**Cerebrospinal fluid metabolites in bacterial meningitis compared with non-infectious controls**

Cerebrospinal fluid taken by lumbar puncture before treatment from adults with microbiologically confirmed bacterial meningitis was compared with fluid from patients at the same sites in whom infection had been excluded. All patients were HIV-negative. Small polar and acidic metabolites were measured by hydrophilic-interaction liquid chromatography with negative-mode mass spectrometry. In bacterial meningitis, white cells and bacteria crowd into the cerebrospinal fluid, and the brain and meninges become inflamed and short of energy.

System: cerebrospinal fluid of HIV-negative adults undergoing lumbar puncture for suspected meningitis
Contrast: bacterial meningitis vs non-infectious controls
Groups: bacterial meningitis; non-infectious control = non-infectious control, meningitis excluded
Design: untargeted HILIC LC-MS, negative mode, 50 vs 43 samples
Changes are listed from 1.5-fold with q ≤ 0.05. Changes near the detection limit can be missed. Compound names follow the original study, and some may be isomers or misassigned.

Of 29 compounds tested, 12 were higher and none lower in “bacterial meningitis” than in “non-infectious control”.

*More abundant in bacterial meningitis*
2-Aminobutyric acid: 3.3-fold; Xanthine: 3.3-fold; Pyruvic acid: 2.8-fold; Malic acid: 2.8-fold; Hypoxanthine: 2.7-fold; Adenine: 2.5-fold; Fumaric acid or Maleic acid: 2.5-fold; 3-Methyl-2-oxovaleric acid or 4-Methyl-2-oxovaleric acid: 2.4-fold; Uracil: 2.2-fold; 1-Methylhistidine: 2-fold; Hydroxybutyric acid or Hydroxyisobutyric acid: 1.7-fold; Thymine: 1.5-fold.

Hypoxanthine, xanthine and adenine, which are products of ATP and purine breakdown, are raised together with pyruvate, malate and fumarate. This pattern fits the hypoxia, energy failure and heavy glycolytic activity of inflammatory cells expected in purulent meningitis. The controls had lumbar punctures for other suspected conditions, so they are not healthy volunteers, and hydroxybutyrate isomers are not resolved by the method.